== Alkbh7 Alpha-ketoglutarate-dependent dioxygenase alkB homolog 7, mitochondrial, Mus musculus [Q9D6Z0] ==

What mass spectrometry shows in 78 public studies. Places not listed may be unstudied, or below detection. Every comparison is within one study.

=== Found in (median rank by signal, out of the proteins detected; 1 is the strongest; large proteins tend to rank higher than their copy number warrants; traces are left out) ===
  Hepa 1-6 cells — no. 820 of 4500 (1 study)
  C2C12 myotubes — no. 1500 of 5300 (2 studies)
  brown adipose tissue — no. 2700 of 7000 (2 studies, 1700 to 3700)
  oocytes — no. 2100 of 3700 (3 studies, 1800 to 4100)
  cardiomyocytes — no. 2700 of 5800 (2 studies, 2400 to 2900)
  Purkinje cells — no. 1800 of 2600 (1 study)
  heart infarct border zone — no. 2000 of 2900 (1 study)
  right ventricle — no. 2800 of 5000 (2 studies, 2700 to 3000)
  heart — no. 2900 of 4800 (12 studies, middle half 2600 to 3200)
  immortalized bone marrow-derived macrophages — no. 3000 of 4900 (1 study)
  heart left ventricle — no. 2900 of 4600 (2 studies, 2500 to 3400)
  left ventricle — no. 3000 of 4900 (3 studies, 2800 to 3200)
  round spermatids — no. 3600 of 7000 (1 study)
  embryonic stem cells — no. 3300 of 5300 (5 studies, 1800 to 4600)
  mIMCD3 cells — no. 3400 of 5400 (1 study)
  BV-2 cells — no. 4200 of 8100 (1 study)
  hematopoietic progenitor cells — no. 3800 of 6600 (1 study)
  liver — no. 4000 of 6600 (4 studies, 1600 to 6100)
  subcutaneous adipose tissue — no. 4600 of 8700 (1 study)
  neuroblastoma tumor — no. 4500 of 8200 (2 studies, 4400 to 4700)
  right atrium — no. 3700 of 5500 (1 study)
  kidney — no. 4300 of 7400 (4 studies, 1800 to 6500)
  MH22a cells — no. 4100 of 6300 (1 study)
  visceral adipose tissue — no. 5000 of 8700 (1 study)
  hypothalamus — no. 4300 of 6300 (1 study)
  RAW264.7 cells — no. 4200 of 6200 (1 study)
  NSC-34 cells — no. 4300 of 6300 (1 study)
  bone marrow inflammatory monocytes — no. 4500 of 6700 (1 study)
  testis — no. 5200 of 8900 (2 studies, 4200 to 6200)
  posterior presomitic mesoderm — no. 4700 of 7400 (1 study)
  somites — no. 4800 of 7500 (1 study)
  anterior presomitic mesoderm — no. 5000 of 7800 (1 study)
  spinal cord macrophages — no. 5200 of 8400 (1 study)
  intestinal epithelial cells — no. 4900 of 7300 (1 study)
  ovary — no. 5100 of 7900 (1 study)
  hepatoma cells — no. 5300 of 8600 (1 study)
  spermatogonia — no. 5000 of 7300 (1 study)
  bone marrow-derived macrophages — no. 5300 of 7800 (1 study)
  MIN6 cells — no. 5700 of 8300 (1 study)

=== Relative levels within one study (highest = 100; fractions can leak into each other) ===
  right ventricle 100, left ventricle 68, right atrium 36, left atrium 34
  sciatic nerve 100

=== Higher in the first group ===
  LPS and IL-4 (24 h) vs naive, in CD19+ B cells sorted from lymph nodes of adult C57BL/6 mice: 2.9-fold (n=3)
  anti-CD40 + IL-4 (40 h) vs naive, in B cells purified from lymph nodes of adult C57BL/6 mice: 5-fold (n=3)
  anti-IgM + anti-CD40 (40 h) vs naive, in B cells purified from lymph nodes of adult C57BL/6 mice: 3-fold (n=3)
  anti-IgM + anti-CD40 + IL-4 (40 h) vs naive, in B cells purified from lymph nodes of adult C57BL/6 mice: 5.2-fold (n=3)
  anti-IgM + IL-4 (40 h) vs naive, in B cells purified from lymph nodes of adult C57BL/6 mice: 6-fold (n=3)
  high-fat diet vs normal chow diet, in interscapular brown adipose tissue of mice: 1.4-fold (n=4)
  CYLD-deficient vs wild-type, day 3 of reprogramming, in mouse embryonic fibroblasts and early iPSC colonies during reprogramming with Yamanaka factors: 1.7-fold (n=3)
  CLPP siRNA vs non-targeting control siRNA, in mouse embryonic fibroblasts: 2.8-fold (n=4)
  48 h vs 0 h, in mouse embryonic stem cell-derived gastruloids: quantified only in 48 h (n=3)
  Lrrc58 siRNA B vs scramble siRNA, in primary hepatocytes isolated from mouse liver, cultured: 1.6-fold (n=5)
  Slc6a6 (TauT) knockout vs wild type, in Lin-negative leukemia stem cells sorted from spleens of leukemic mice: 1.5-fold (n=5)
  liver-specific Lonp1 knockout vs wild type, in liver of mice: 8-fold (n=3)
  p62 T352A knock-in vs p62 wild type, both with hepatocyte Atg7 knockout, in cytoplasmic fraction of livers from 3-month-old C57BL/6 mice: 3.5-fold
  Ndufs4 knockout vs non-targeting control, in allograft tumors of mouse melanoma cells grown in C57BL/6 mice: 2.2-fold (n=4)
  postnatal day 21 vs day 15, in oocytes isolated from mouse ovaries: 1.9-fold (n=6)
  Mfn2 knockout vs control, at 8 weeks, in YFP-high sorted Purkinje neurons of mice: 2.2-fold (n=3)

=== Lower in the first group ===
  rapamycin vs no rapamycin, both with anti-IgM + anti-CD40 + IL-4, in primary B cells from mouse lymph nodes, activated in culture: 1.6-fold (n=3)
  sorafenib vs DMSO, in C2C12 mouse myotubes: 1.9-fold (n=3)
  FOXK1 overexpression vs empty vector, both activated with CD3/CD28 for 48 h, in primary CD4+ T cells from mice transduced with a Foxk1 vector vs primary CD4+ T cells from mice transduced with an empty vector: 1.5-fold (n=4)
  wild-type C. rodentium-attached cells (6 dpi) vs uninfected, in EpCAM+ colonic epithelial cells sorted from distal colon of C57BL/6 mice: 1.5-fold (n=3)
  CRM12 C. rodentium-attached cells (6 dpi) vs uninfected, in EpCAM+ colonic epithelial cells sorted from distal colon of C57BL/6 mice: 1.4-fold (n=3)
  48 h of epiblast-like cell induction vs untreated, in mouse embryonic stem cells (E14TG2a) differentiated towards epiblast-like cells: 1.8-fold (n=4)
  heterozygous Chchd10 mutant knock-in vs wild type, in heart tissue of mice: 1.8-fold (n=4)
  AAV wild-type Rbm20 vs PBS, in wild-type mice, in hearts of mice: 1.3-fold (n=4)
  CDAHFD vs regular chow, in liver of mice: 1.5-fold (n=6)
  hepatocyte-specific Atg7 knockout vs control, in cytoplasmic fraction of livers from 3-month-old C57BL/6 mice: 3.2-fold
  Pkp2 conditional knockout vs control, in right ventricle of mice: 1.8-fold (n=5)
  round spermatids vs late diplotene spermatocytes, in sorted male germ cells from mouse testis: 1.9-fold (n=3)

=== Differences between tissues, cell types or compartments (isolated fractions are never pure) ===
  kidney vs liver, ZT4, in Mus musculus nuclear extract: 2.4-fold higher (n=3)
  left atrium vs left ventricle, in heart tissue of mice: 2-fold lower (n=3)
  right atrium vs right ventricle, in heart tissue of mice: 2.4-fold lower (n=3)